== metE, 5-methyltetrahydropteroyltriglutamate--homocysteine methyltransferase in Bacillus subtilis [P80877] ==

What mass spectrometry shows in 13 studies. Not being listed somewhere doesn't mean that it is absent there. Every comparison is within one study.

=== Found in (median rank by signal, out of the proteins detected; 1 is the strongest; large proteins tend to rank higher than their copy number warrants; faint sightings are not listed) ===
- pellicle biofilm	rank 1 of 2500 (1 study)
- spores	rank 160 of 1800 (1 study)
- cultured cells	rank 270 of 1400 (6 studies, 5 to 1400)
- spores and germinating cells	rank 980 of 1500 (1 study)

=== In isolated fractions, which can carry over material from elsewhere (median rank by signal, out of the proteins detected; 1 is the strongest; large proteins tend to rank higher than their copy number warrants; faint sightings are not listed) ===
- cultured cells, cytosol	rank 50 of 930 (2 studies, 25 to 76)
- cultured cells, soluble fraction	rank 420 of 1700 (1 study)

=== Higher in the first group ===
- Bacillus subtilis PY79 wild-type cells | 3% ethanol (60 min) vs untreated | 1.7× (n=3)
- Bacillus subtilis PY79 cells with clean deletion of rsbRA-rsbS and all other stressosome components vs Bacillus subtilis PY79 wild-type cells | stressosome component deletion vs wild type, untreated | 1.5× (n=3)
- Bacillus subtilis 168 cells grown in LB | transition phase vs late exponential phase, wild type | 4.7× (n=4)

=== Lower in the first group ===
- Bacillus subtilis cultures grown in LB medium at 37 °C | ymcA deletion vs wild type, 60 min after shift to 54 °C | 3.5× (n=3)
- pellicle biofilm of Bacillus subtilis NCIB 3610 | 32 h vs 8 h of biofilm growth | 1.7× (n=3)